== Ran guanine nucleotide release factor (RANGRF), Homo sapiens [Q9HD47] ==

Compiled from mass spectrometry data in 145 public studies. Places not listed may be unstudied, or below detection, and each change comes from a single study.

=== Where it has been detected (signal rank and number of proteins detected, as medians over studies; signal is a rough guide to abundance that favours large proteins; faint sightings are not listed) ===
ovarian tumor: #1400 of 6400 (1 study)
jejunal enteroids: #1500 of 6700 (1 study)
HMEC-1 cells: #1500 of 3300 (1 study)
semen: #1100 of 1800 (1 study)
lymphoma cell lines: #2700 of 9100 (1 study)
sperm: #1800 of 3300 (6 studies, 760 to 2700)
OMM2.5 cells: #1800 of 3400 (1 study)
2-cell embryo: #2700 of 6100 (1 study)
HEK293T cells: #2800 of 6300 (18 studies, middle half 2500 to 4100)
germinal vesicle oocytes: #2800 of 6000 (1 study)
hESC-derived organoids: #3000 of 7200 (1 study)
motor cortex: #2000 of 3000 (1 study)
U-937 cells: #2400 of 4000 (2 studies, 2000 to 2800)
brain microvascular endothelial cells: #2600 of 4900 (1 study)
OPM-2 cells: #3400 of 8100 (1 study)
Jurkat cells: #3400 of 7500 (5 studies, 1900 to 3800)
cancer cell lines: #3400 of 7300 (1 study)
HEK293T cells (Homo sapiens with Severe acute respiratory syndrome coronavirus 2): #2900 of 5200 (1 study)
SK-N-BE(2) cells: #3600 of 7600 (1 study)
jejunal mucosa: #3400 of 6400 (1 study)
DLD-1 cells: #4100 of 9300 (2 studies, 2900 to 5200)
iPSC-derived cardiomyocyte differentiation culture: #2800 of 4400 (1 study)
QBI-293 cells: #3500 of 7000 (1 study)
HEK293 cells: #3800 of 7100 (16 studies, middle half 3300 to 4600)
Ramos cells: #3700 of 6600 (3 studies, 3100 to 4100)
jejunal enterocytes: #3600 of 6200 (1 study)
HCT116 cells: #4200 of 8000 (4 studies, 3600 to 5800)
induced pluripotent stem cells: #4200 of 7800 (8 studies, middle half 3400 to 5000)
LM3 cells: #3500 of 5300 (1 study)
HaCaT cells: #4600 of 9000 (2 studies, 4400 to 4900)
Panc-1 cells: #4100 of 7000 (2 studies, 3100 to 5100)
embryonic stem cells: #4700 of 9000 (3 studies, 4500 to 6000)
endothelial colony forming cells: #4600 of 8300 (1 study)
mobilized peripheral blood CD34+ cells: #4600 of 8300 (1 study)
umbilical vein endothelial cells: #4000 of 6500 (1 study)
naive T cells: #3700 of 5400 (1 study)
VL-17A cells: #3900 of 6100 (1 study)
HAP1 cells: #4300 of 7100 (6 studies, 3000 to 5600)
leukemic stem/progenitor cells: #4500 of 7800 (1 study)
MD55A3 cells: #4500 of 7700 (1 study)
pluripotent stem cells: #3900 of 5600 (1 study)
MIA PaCa-2 cells: #4300 of 6900 (2 studies, 3400 to 5300)
MV4-11 cells: #4800 of 8400 (2 studies, 3400 to 6300)
soleus muscle: #4000 of 5800 (1 study)
SW1463 cells: #5000 of 8600 (1 study)
cancer-associated fibroblasts: #4400 of 6400 (1 study)
embryoid bodies: #5200 of 9000 (1 study)
BJ-5ta cells: #4400 of 6400 (1 study)
cultured breast cell line: #4600 of 6900 (1 study)
A2780 cells: #4700 of 7300 (1 study)
RKO cells: #4900 of 7400 (1 study)
SW480 cells: #5200 of 8500 (3 studies, 2800 to 5400)
TEX cells: #4700 of 6800 (1 study)
kidney tubular epithelial cells: #5500 of 9200 (1 study)
SW620 cells: #5100 of 7900 (1 study)
colon organoids: #5000 of 7500 (1 study)
LS1034 cells: #5100 of 7900 (1 study)
U2OS cells: #5600 of 9300 (2 studies, 4700 to 6500)
1321N1 cells: #6100 of 11000 (1 study)
cerebral organoids: #5100 of 7700 (2 studies, 5100 to 5200)
iPSC-derived cardiomyocytes: #6200 of 11000 (1 study)
A549 cells: #5300 of 8000 (5 studies, 4400 to 6000)
melanoma cells: #5100 of 7400 (1 study)
Flp-In 293 cells: #5200 of 7700 (1 study)
foreskin fibroblasts: #5600 of 9000 (1 study)
colorectal tumor: #6000 of 10000 (1 study)
MDA-MB-468 cells: #6200 of 11000 (1 study)
LS180 cells: #6300 of 11000 (1 study)
LP-1 cells: #5400 of 8100 (1 study)
cholangiocytes: #5200 of 7500 (1 study)
SNU-C5 cells: #5500 of 8000 (1 study)
Huh7 cells: #5500 of 8200 (3 studies, 3800 to 5700)
SNU-C5 cells (Homo sapiens with Escherichia coli): #5900 of 9100 (1 study)
brain endothelial cells: #5800 of 8500 (1 study)
head and neck squamous cell carcinoma tumor: #6000 of 9200 (1 study)
prostate cancer cells: #6200 of 9600 (1 study)
aortic endothelial cells: #6000 of 8600 (1 study)

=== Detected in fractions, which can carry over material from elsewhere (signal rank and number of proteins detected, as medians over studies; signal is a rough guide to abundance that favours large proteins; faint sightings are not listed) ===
SW480 cells, culture medium: #940 of 5100 (1 study)
LS1034 cells, culture medium: #1700 of 5700 (1 study)

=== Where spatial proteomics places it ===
cytosol: U2OS cells, HEK293 cells, SGBS adipocytes, SGBS preadipocytes, A549 cells

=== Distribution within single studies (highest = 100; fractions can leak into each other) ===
haematopoietic and lymphoid cancer cell lines 100, urinary tract cancer cells 43, skin cancer cell lines 41, autonomic ganglia cancer cell lines 39, down to pancreas cancer cell lines 18
BT-549 cells 100, SK-BR-3 cells 84, HCC1954 cells 78, HCC1187 cells 50, down to MCF7 cells 40
CAL-51 cells 100, HCC1143 cells 63, MDA-MB-157 cells 60, SUM149PT cells 59, down to MCF7 cells 38
BT-549 cells 100, MDA-MB-231 cells 82, MDA-MB-468 cells 75, SUM185PE cells 67, down to HCC2157 cells 28
TANOUE cells 100, PEER cells 71, DND-41 cells 68, A3 cells 67, down to NALL-1 cells 32
HEK293T cells 100, Jurkat cells 55, SK-N-AS cells 29, CAL-33 cells 25
PH5CH hepatocytes 100, HLE cells 50, SNU-387 cells 45, Huh7 cells 30, down to HuH-1 cells 3
PH5CH cells 100, HLE cells 50, PH5CM-LTb1 cells 50, SNU-387 cells 45, down to HuH-1 cells 3

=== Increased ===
DZNep vs vehicle, mock-infected, in human A549-ACE2 cells: quantified only in mock DZNep (n=4)
EBV infection (2 days) vs uninfected, in primary B cells isolated from human peripheral blood and cultured: 1.9x (n=3)
EBV infection (4 days) vs uninfected, in primary B cells isolated from human peripheral blood and cultured: 1.7x (n=3)
Sendai virus (4 h) vs uninfected, in human fibroblast cells: 1.5x (n=2)
NDUFS2 knockout vs wild type, in human HEK293T cells: 1.7x (n=3)
14 days on 3D PDMS scaffolds vs day 0, in CD34-positive hematopoietic stem cells from mobilized peripheral blood of healthy donors, expanded in vitro: 3.1x (n=4)
iPSC 201B7 vs parental dermal fibroblasts, in human induced pluripotent stem cells 201B7 vs human dermal fibroblasts HDF1388 in culture: 2.1x (n=3)

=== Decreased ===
CR-1-31-B (10 nM, 36 h) vs DMSO, in human A375 melanoma cells: 2.5x (n=4)
osteogenic induction for 14 days vs growth medium (day 0), mock control cells, in human ASC/TERT1 adipose-derived mesenchymal stem cells carrying an empty vector: 2.5x (n=3)
embryoid body differentiation vs undifferentiated stem cells, in embryoid bodies differentiated from human HS980 embryonic stem cells vs human HS980 embryonic stem cells: 1.3x (n=3)
YRDC knockdown vs control knockdown, both in high threonine medium, in human GSC456 glioblastoma stem cells: 1.4x (n=4)
gefitinib-resistant HCC827/GR vs parental HCC827, in human HCC827 lung adenocarcinoma cells: 1.7x (n=3)
NDUFB10 knockout vs wild type, in human HEK293T cells: quantified only in wild type (n=3)
ATP5PD knockout vs wild type, in human HEK293T cells: 1.6x (n=3)
MLN4924 vs DMSO in complete medium, in human HEK293T cells: 1.6x (n=4)
Ngn2-induced neurons (18 days) vs hiPSCs, in human hiPSC-derived Ngn2-induced neurons vs human hiPSCs: 6.8x (n=2)
day 6 vs day 0 of neuronal differentiation, in H9 human embryonic stem cells differentiating into induced neurons by NGN2 induction: 1.3x (n=2)
day 7 of neuronal induction vs undifferentiated iPSCs, in human iPSC-derived cells carrying doxycycline-inducible NGN2, cultured feeder-free: 2.5x (n=3)
day 14 of neuronal induction vs undifferentiated iPSCs, in human iPSC-derived cells carrying doxycycline-inducible NGN2, cultured feeder-free: 3.1x (n=3)
day 7 of differentiation vs day 0 iPSCs, in human Ff-I01 iPSCs differentiated into hepatocyte-like cells in 2D culture: 1.8x (n=3)
day 9 of differentiation vs day 0 iPSCs, in human Ff-I01 iPSCs differentiated into hepatocyte-like cells in 2D culture: 1.8x (n=3)
day 11 of differentiation vs day 0 iPSCs, in human Ff-I01 iPSCs differentiated into hepatocyte-like cells in 2D culture: 3.5x (n=3)
day 13 of differentiation vs day 0 iPSCs, in human Ff-I01 iPSCs differentiated into hepatocyte-like cells in 2D culture: 6.5x (n=3); this study has 2 more such comparisons
basal-out suspension culture vs Matrigel culture, both in differentiation medium for 6 days, in human jejunal enteroids derived from adult stem cells: 1.7x (n=4)
apical-out suspension culture vs Matrigel culture, both in differentiation medium for 6 days, in human jejunal enteroids derived from adult stem cells: 2.8x (n=4)
long-term estrogen-deprived (LTED) vs parental, both serum-starved and unstimulated, in human MCF7 breast cancer cells: quantified only in parental 0 min (n=3)
tamoxifen-resistant (TAMR) vs parental, both serum-starved and unstimulated, in human MCF7 breast cancer cells: quantified only in parental 0 min (n=3)
WEHI-092 (6 h) vs DMSO, in human MDA-MB-231 breast cancer cells: 1.5x (n=5)
compound T (48 h) vs DMSO, in human NCI-H660 cells: 1.5x (n=3)
compound T (48 h) vs DMSO, in human PC3 cells: 1.6x (n=3)
day 3 vs day 0 of neuronal induction, 2D culture, in human ReNcell neural stem cells differentiated into neurons: 1.8x (n=2)
day 18 vs day 0 of neuronal induction, 2D culture, in human ReNcell neural stem cells differentiated into neurons: 1.6x (n=2)
day 18 vs day 0 of neuronal induction, 3D culture, in human ReNcell neural stem cells differentiated into neurons: 1.5x (n=2)
differentiation for 10 days vs undifferentiated, wild type, in human SH-SY5Y neuroblastoma cells: 2.7x (n=3)

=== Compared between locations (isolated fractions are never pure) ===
nucleus vs cytosol, resting cells, in Homo sapiens CD4+ T cells: 3.3x lower (n=3)
membrane/organelle fraction vs cytosol, resting cells, in Homo sapiens CD4+ T cells: 3.1x lower (n=3)
foreskin fibroblasts vs H9 embryonic stem cells, in Homo sapiens: 1.5x lower (n=3)
HepG2 cells vs PH5CH hepatocytes, in Homo sapiens: 34x lower (n=3)